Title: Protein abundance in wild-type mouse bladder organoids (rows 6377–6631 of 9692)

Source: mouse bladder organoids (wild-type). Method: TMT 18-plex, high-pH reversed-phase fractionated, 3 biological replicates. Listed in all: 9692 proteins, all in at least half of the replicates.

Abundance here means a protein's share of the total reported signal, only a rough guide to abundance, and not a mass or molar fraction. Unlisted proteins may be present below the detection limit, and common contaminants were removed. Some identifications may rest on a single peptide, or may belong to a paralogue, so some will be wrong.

gene	accession	description	abundance (ppm)
Cbx4	O55187	E3 SUMO-protein ligase CBX4	9.6
Ubn1	Q4G0F8	Ubinuclein-1	9.6
Myo9a	D3Z3A8	Unconventional myosin-IXa	9.6
Ptprz1	B2RXS8	Protein-tyrosine-phosphatase	9.6
Dgat1	Q9Z2A7	Diacylglycerol O-acyltransferase 1	9.6
Chpf2	Q3UU43	Hexosyltransferase	9.6
Tbc1d31	Q6NXY1	TBC1 domain family member 31	9.6
Gpc4	P51655	Glypican-4	9.6
Ndufb3	Q9CQZ6	NADH dehydrogenase [ubiquinone] 1 beta subcomplex subunit 3	9.6
Dnajc15	Q78YY6	DnaJ homolog subfamily C member 15	9.6
Casp1	P29452	Caspase-1	9.6
Ccndbp1	Q3TVC7	Cyclin-D1-binding protein 1	9.6
Chchd6	Q91VN4	MICOS complex subunit Mic25	9.6
Aste1	Q8BIR2	Single-strand DNA endonuclease ASTE1	9.6
Jun	P05627	Transcription factor Jun	9.6
Uros	P51163	Uroporphyrinogen-III synthase	9.6
Prkag2	Q8BIQ9	5'-AMP-activated protein kinase subunit gamma-2	9.6
Pde4d	Q01063	3',5'-cyclic-AMP phosphodiesterase 4D	9.6
Tmed3	Q78IS1	Transmembrane emp24 domain-containing protein 3	9.6
Katnip	F6XQI1	Katanin-interacting protein	9.5
Q80X32	Q80X32	UPF0461 protein C5orf24 homolog	9.5
Tgfbr1	Q64729	TGF-beta receptor type-1	9.5
Gstcd	Q5RL51	Glutathione S-transferase C-terminal domain-containing protein	9.5
Prmt7	Q922X9	Protein arginine N-methyltransferase 7	9.5
Map9	Q3TRR0	Microtubule-associated protein 9	9.5
Dennd11	Q3UHG7	DENN domain-containing protein 11	9.5
Tet2	Q4JK59	Methylcytosine dioxygenase TET2	9.5
Nt5e	Q61503	5'-nucleotidase	9.5
Polr1h	Q791N7	DNA-directed RNA polymerase I subunit RPA12	9.5
Cds1	P98191	Phosphatidate cytidylyltransferase 1	9.5
Pptc7	Q6NVE9	Protein phosphatase PTC7 homolog	9.5
5730455P16Rik	J3KMQ6	RIKEN cDNA 5730455P16 gene	9.5
Ccdc127	E0CYX9	Coiled-coil domain-containing protein 127	9.5
Serpine1	G5E899	Plasminogen activator inhibitor 1	9.5
Myoc	O70624	Myocilin	9.5
Nek3	F8WGD4	Serine/threonine-protein kinase Nek3	9.5
Arrb2	Q5F2D9	Arrestin, beta 2	9.5
Lsm1	Q8VC85	U6 snRNA-associated Sm-like protein LSm1	9.5
Rapgef1	Q3UHC1	Rap guanine nucleotide exchange factor (GEF) 1	9.4
Endog	O08600	Endonuclease G, mitochondrial	9.4
Afmid	B1AQL0	Kynurenine formamidase	9.4
Dna2	Q6ZQJ5	DNA replication ATP-dependent helicase/nuclease DNA2	9.4
Lrp2	A2ARV4	Low-density lipoprotein receptor-related protein 2	9.4
Uqcc6	Q8BTC1	Ubiquinol-cytochrome c reductase complex assembly factor 6	9.4
Nrp2	O35375	Neuropilin-2	9.4
Ppp2r2d	Q925E7	Serine/threonine-protein phosphatase 2A 55 kDa regulatory subunit B delta isoform	9.4
Anapc16	S4R2B6	Anaphase-promoting complex subunit 16	9.4
Gpsm1	Q6IR34	G-protein-signaling modulator 1	9.4
Senp8	Q9D2Z4	Sentrin-specific protease 8	9.4
Phaf1	Q922R1	Phagosome assembly factor 1	9.4
Cnksr3	Q8BMA3	Connector enhancer of kinase suppressor of ras 3	9.4
Pet100	A0A140LIT5	Protein PET100 homolog, mitochondrial	9.3
Pars2	Q8CFI5	Probable proline--tRNA ligase, mitochondrial	9.3
Tfap4	Q9JIZ5	Activator protein 4	9.3
Npc2	Q9Z0J0	NPC intracellular cholesterol transporter 2	9.3
Arl13b	Q640N2	ADP-ribosylation factor-like protein 13B	9.3
Ciz1	A2AN61	CDKN1A-interacting zinc finger protein 1	9.3
Extl3	Q6P1H4	Exostoses (Multiple)-like 3	9.3
Clip4	A0A2R8VJW4	CAP-Gly domain-containing linker protein 4	9.3
Flot1	O08917	Flotillin-1	9.3
Lypd3	Q91YK8	Ly6/PLAUR domain-containing protein 3	9.3
Efcab7	Q8VDY4	EF-hand calcium-binding domain-containing protein 7	9.3
Trub2	Q91WG3	Pseudouridylate synthase TRUB2, mitochondrial	9.3
Snrk	Q8VDU5	SNF-related serine/threonine-protein kinase	9.3
Tspan6	Q99L96	Tetraspanin	9.2
Mark4	Q8CIP4	MAP/microtubule affinity-regulating kinase 4	9.2
Hdac10	Q6P3E7	Polyamine deacetylase HDAC10	9.2
Cinp	A0A1Y7VMU4	Cyclin-dependent kinase 2-interacting protein	9.2
Tspyl1	O88852	Testis-specific Y-encoded-like protein 1	9.2
Naa60	H3BIY0	N-alpha-acetyltransferase 60	9.2
Urm1	Q9D2P4	Ubiquitin-related modifier 1	9.2
Pwwp2b	Q3TYY8	PWWP domain-containing 2B	9.2
Znf263	Q8CF60	Zinc finger protein 263	9.2
Kat14	E9QA90	Cysteine-rich protein 2-binding protein	9.2
4933427D14Rik	A0A0R4J1C3	Predicted gene, 43951	9.2
Btd	A0A0R4J131	Biotinidase	9.2
Pdpn	Q62011	Podoplanin	9.2
Ice1	E9Q286	Little elongation complex subunit 1	9.1
Txndc9	A0A0A6YXY0	Thioredoxin domain-containing protein 9	9.1
Nras	P08556	GTPase NRas	9.1
Tmem167b	Q80X45	Protein kish-B	9.1
Ska3	Q8C263	SKA complex subunit 3	9.1
Dnm1	P39053	Dynamin-1	9.1
Trim21	Q62191	E3 ubiquitin-protein ligase TRIM21	9.1
Map3k1	P53349	Mitogen-activated protein kinase kinase kinase 1	9.1
Msra	Q9D6Y7	Mitochondrial peptide methionine sulfoxide reductase	9.1
Trnau1ap	Q80VC6	tRNA selenocysteine 1-associated protein 1	9.1
Mtbp	Q8BJS8	Mdm2-binding protein	9.1
Utp14b	Q6EJB6	U3 small nucleolar RNA-associated protein 14 homolog B	9.1
Tmem65	Q4VAE3	Transmembrane protein 65	9.1
Gemin6	Q9CX53	Gem-associated protein 6	9.1
Pafah1b2	A0A1L1SVK0	Platelet-activating factor acetylhydrolase IB subunit alpha2	9.1
Asb6	Q91ZU1	Ankyrin repeat and SOCS box protein 6	9.1
Casz1	B1AS46	Zinc finger protein castor homolog 1	9.1
Alkbh3	Q8K1E6	Alpha-ketoglutarate-dependent dioxygenase alkB homolog 3	9.1
Rabac1	Q9Z0S9	Prenylated Rab acceptor protein 1	9.1
Rbm45	Q8BHN5	RNA-binding protein 45	9.1
Cstf2t	Q8C7E9	Cleavage stimulation factor subunit 2 tau variant	9.1
Cdc45	Q9Z1X9	Cell division control protein 45 homolog	9
Mpp2	Q9WV34	MAGUK p55 subfamily member 2	9
Mea1	Q64327	Male-enhanced antigen 1	9
Sgms1	Q8VCQ6	Phosphatidylcholine:ceramide cholinephosphotransferase 1	9
Ctsz	Q9WUU7	Cathepsin Z	9
Hus1	Q8BQY8	Checkpoint protein HUS1	9
Smtnl2	Q8CI12	Smoothelin-like protein 2	9
Nemp1	E9Q6Z3	Nuclear envelope integral membrane protein 1	9
Npat	Q8BMA5	Protein NPAT	9
Sec61a2	Q9JLR1	Protein transport protein Sec61 subunit alpha isoform 2	9
Isca1	Q9D924	Iron-sulfur cluster assembly 1 homolog, mitochondrial	9
Opa3	Q505D7	Optic atrophy 3 protein homolog	9
Fra10ac1	Q8BP78	Protein FRA10AC1 homolog	8.9
Banp	Q8VBU8	Protein BANP	8.9
Wnt5a	P22725	Protein Wnt-5a	8.9
Vkorc1l1	Q6TEK5	Vitamin K epoxide reductase complex subunit 1-like protein 1	8.9
Pdcd7	Q3U2X6	Programmed cell death protein 7	8.9
Selenok	Q9JLJ1	Selenoprotein K	8.9
Dapk2	Q8VDF3	Death-associated protein kinase 2	8.9
Nsun4	Q9CZ57	5-cytosine rRNA methyltransferase NSUN4	8.9
Arg1	Q61176	Arginase-1	8.9
Gpn3	Q9D3W4	GPN-loop GTPase 3	8.9
Rad17	Q6NXW6	Cell cycle checkpoint protein RAD17	8.9
Rnf185	Q91YT2	E3 ubiquitin-protein ligase RNF185	8.9
Tgif1	G3UWC5	Homeobox protein TGIF1	8.9
Phyhipl	F7D3N3	Phytanoyl-CoA hydroxylase-interacting protein-like	8.8
Cyp39a1	A0A3B2W4C8	24-hydroxycholesterol 7-alpha-hydroxylase	8.8
Topors	Q80Z37	E3 ubiquitin-protein ligase Topors	8.8
Fbxl8	Q8CIG9	F-box/LRR-repeat protein 8	8.8
Trerf1	Q8BXJ2	Transcriptional-regulating factor 1	8.8
Pnpla2	Q8BJ56	Patatin-like phospholipase domain-containing protein 2	8.8
Ccnl1	Q52KE7	Cyclin-L1	8.8
Paip2	Q9D6V8	Polyadenylate-binding protein-interacting protein 2	8.8
Uvssa	Q9D479	UV-stimulated scaffold protein A	8.8
Tmprss2	Q9JIQ8	Transmembrane protease serine 2	8.8
Fam76a	Q922G2	Protein FAM76A	8.8
Mpc1	D3YWY6	Mitochondrial pyruvate carrier	8.8
Glt8d1	Q6NSU3	Glycosyltransferase 8 domain-containing protein 1	8.8
Ap1ar	E9PYF7	AP1AR	8.8
Spag1	Q80ZX8	Sperm-associated antigen 1	8.8
Tyw3	Q8BSA9	tRNA wybutosine-synthesizing protein 3 homolog	8.8
Thumpd2	Q9CZB3	U6 snRNA (guanine-N(2))-methyltransferase THUMPD2	8.8
Mad2l1bp	Q9DCX1	MAD2L1-binding protein	8.8
Mtss1	G3X9H7	Protein MTSS 1	8.8
Macroh2a1	Q9QZQ8	Core histone macro-H2A.1	8.8
Rybp	Q8CCI5	RING1 and YY1-binding protein	8.8
Creld1	Q91XD7	Protein disulfide isomerase Creld1	8.7
Ift57	Q8BXG3	Intraflagellar transport protein 57 homolog	8.7
Znf608	Q56A10	Zinc finger protein 608	8.7
Tmem123	Q91Z22	Porimin	8.7
Eif4ebp2	P70445	Eukaryotic translation initiation factor 4E-binding protein 2	8.7
Med21	Q9CQ39	Mediator of RNA polymerase II transcription subunit 21	8.7
Prpf40b	E9QMI6	Pre-mRNA-processing factor 40 homolog B	8.7
Akap8l	A0A494B9L0	A-kinase anchor protein 8-like	8.7
Hjurp	E9QKG8	Holliday junction recognition protein	8.7
Hint3	Q9CPS6	Adenosine 5'-monophosphoramidase HINT3	8.7
Mrpl34	Q99N91	Large ribosomal subunit protein bL34m	8.7
Gstm4	Q8R5I6	Glutathione S-transferase Mu 4	8.7
Dscc1	D3YVY9	Sister chromatid cohesion protein DCC1	8.7
Pomgnt1	Q91X88	Protein O-linked-mannose beta-1,2-N-acetylglucosaminyltransferase 1	8.7
Myadm	O35682	Myeloid-associated differentiation marker	8.7
Abhd5	Q9DBL9	1-acylglycerol-3-phosphate O-acyltransferase ABHD5	8.7
Ndufa4l2	Q4FZG9	NADH dehydrogenase [ubiquinone] 1 alpha subcomplex subunit 4-like 2	8.7
Pias3	O54714	E3 SUMO-protein ligase PIAS3	8.7
Alg13	Q9D8C3	UDP-N-acetylglucosamine transferase subunit ALG13	8.7
Cldn23	Q9D7D7	Claudin-23	8.7
Akap11	E9Q777	A kinase (PRKA) anchor protein 11	8.6
Olfr593	Q7TRR5	Olfactory receptor 593	8.6
Ca5b	Q9QZA0	Carbonic anhydrase 5B, mitochondrial	8.6
Cdc25b	P30306	M-phase inducer phosphatase 2	8.6
Abitram	Q80ZQ9	Protein Abitram	8.6
Ankrd27	Q3UMR0	Ankyrin repeat domain-containing protein 27	8.6
Gkap1	Q9JMB0	G kinase-anchoring protein 1	8.6
Trim68	Q8K243	E3 ubiquitin-protein ligase TRIM68	8.6
Krtcap3	Q8K177	Keratinocyte-associated protein 3	8.6
Tmem181a	Q3U3W2	Transmembrane protein 181A	8.6
B2m	P01887	Beta-2-microglobulin	8.6
Zdhhc6	Q9CPV7	Palmitoyltransferase ZDHHC6	8.6
Dcaf10	A2AKB9	DDB1- and CUL4-associated factor 10	8.6
Dmac2l	Q9CRA7	ATP synthase subunit s, mitochondrial	8.6
Rnf169	E9Q7F2	E3 ubiquitin-protein ligase RNF169	8.6
Eif1ad	Q3THJ3	Probable RNA-binding protein EIF1AD	8.6
Pak6	Q3ULB5	Serine/threonine-protein kinase PAK 6	8.5
Tipin	Q91WA1	TIMELESS-interacting protein	8.5
Efemp1	Q8BPB5	EGF-containing fibulin-like extracellular matrix protein 1	8.5
Gmnn	H3BJJ1	Geminin	8.5
Malsu1	Q9CWV0	Mitochondrial assembly of ribosomal large subunit protein 1	8.5
Kctd3	Q8BFX3	BTB/POZ domain-containing protein KCTD3	8.5
Slc35f5	Q8R314	Solute carrier family 35 member F5	8.5
Abl2	Q4JIM5	Tyrosine-protein kinase ABL2	8.5
Pip4p1	Q3TWL2	Type 1 phosphatidylinositol 4,5-bisphosphate 4-phosphatase	8.5
Ap5s1	A2ANC6	AP-5 complex subunit sigma-1	8.5
Tmem263	Q9DAM7	Transmembrane protein 263	8.5
Hmbox1	Q8BJA3	Homeobox-containing protein 1	8.5
Abhd13	Q80UX8	Protein ABHD13	8.5
Tmem176b	Q9R1Q6	Transmembrane protein 176B	8.5
Mtrr	Q8C1A3	Methionine synthase reductase	8.5
Arhgap11a	Q80Y19	Rho GTPase-activating protein 11A	8.5
Ttc17	E9PVB5	Tetratricopeptide repeat protein 17	8.5
Gps2	Q921N8	G protein pathway suppressor 2	8.5
Taf8	Q9EQH4	Transcription initiation factor TFIID subunit 8	8.5
Resf1	Q5DTW7	Retroelement silencing factor 1	8.5
Chml	Q9QZD5	Rab proteins geranylgeranyltransferase component A 2	8.5
Psmb9	P28076	Proteasome subunit beta type-9	8.4
P10404	P10404	MLV-related proviral Env polyprotein	8.4
Trim30d	E9PWL0	Tripartite motif-containing 30D	8.4
Crtc2	Q3U182	CREB-regulated transcription coactivator 2	8.4
Fbxw8	Q8BIA4	F-box/WD repeat-containing protein 8	8.4
Samtor	Q8BXK4	S-adenosylmethionine sensor upstream of mTORC1	8.4
Pcmtd2	Q8BHD8	Protein-L-isoaspartate O-methyltransferase domain-containing protein 2	8.4
Adck5	E0CXW2	Uncharacterized aarF domain-containing protein kinase 5	8.4
Znf750	Q8BH05	Zinc finger protein 750	8.4
Sox15	P43267	Transcription factor SOX-15	8.4
Cep120	Q7TSG1	Centrosomal protein of 120 kDa	8.4
Vcpkmt	Q8C436	Protein N-lysine methyltransferase METTL21D	8.4
Tmem259	Q8CIV2	Membralin	8.4
Ganc	Q8BVW0	Neutral alpha-glucosidase C	8.4
Aph1a	Q8BVF7	Gamma-secretase subunit APH-1A	8.3
Mapkapk5	O54992	MAP kinase-activated protein kinase 5	8.3
Xxylt1	Q3U4G3	Xyloside xylosyltransferase 1	8.3
Stk16	O88697	Serine/threonine-protein kinase 16	8.3
Cdc20	Q9JJ66	Cell division cycle protein 20 homolog	8.3
Pja2	Q80U04	E3 ubiquitin-protein ligase Praja-2	8.3
Lin37	E9Q0Q9	Protein lin-37 homolog	8.3
Depdc5	P61460	GATOR1 complex protein DEPDC5	8.3
Srd5a3	Q9WUP4	Polyprenal reductase	8.3
Dbn1	Q9QXS6	Drebrin	8.3
Spice1	Q8C804	Spindle and centriole-associated protein 1	8.3
Slc5a3	Q9JKZ2	Sodium/myo-inositol cotransporter	8.3
Rbbp8	Q80YR6	DNA endonuclease RBBP8	8.3
Dusp22	Q99N11	Dual specificity protein phosphatase 22	8.3
Fbrs	A0A1N9PTV1	Probable fibrosin-1	8.3
Snx24	Q9CRB0	Sorting nexin-24	8.3
Emc6	Q9CQW0	ER membrane protein complex subunit 6	8.3
Fbxl18	F8VQK6	F-box and leucine-rich repeat protein 18	8.2
Atpsckmt	Q9D1Z3	ATP synthase subunit C lysine N-methyltransferase	8.2
Strada	Q3UUJ4	STE20-related kinase adapter protein alpha	8.2
Esco1	Q69Z69	N-acetyltransferase ESCO1	8.2
Mtg1	Q8R2R6	Mitochondrial ribosome-associated GTPase 1	8.2
Gskip	Q8BGR8	GSK3B-interacting protein	8.2
Fam83d	Q9D7I8	Protein FAM83D	8.2
Crb3	Q8QZT4	Protein crumbs homolog 3	8.2
Ostc	Q78XF5	Oligosaccharyltransferase complex subunit OSTC	8.2
Retreg2	Q6NS82	Reticulophagy regulator 2	8.2
Mrps18c	Q8R2L5	Small ribosomal subunit protein bS18m	8.2
Znf346	Q9R0B7	Zinc finger protein 346	8.2
Fads3	Q9JJE7	Fatty acid desaturase 3	8.2
Usp45	Q8K387	Ubiquitin carboxyl-terminal hydrolase 45	8.2
Dipk1a	Q9D6I7	Divergent protein kinase domain 1A	8.2
Mnt	O08789	Max-binding protein MNT	8.2
Ckmt2	Q6P8J7	Creatine kinase S-type, mitochondrial	8.2
0610009B22Rik	Q8R3W2	RIKEN cDNA 0610009B22 gene	8.2
H3-3a	P84244	Histone H3.3	8.2
Mbtd1	Q6P5G3	MBT domain-containing protein 1	8.2
Fut11	Q8BHC9	GDP-fucose protein O-fucosyltransferase 4	8.1
Epg5	Q80TA9	Ectopic P granules protein 5 homolog	8.1
Uqcr10	Q8R1I1	Cytochrome b-c1 complex subunit 9	8.1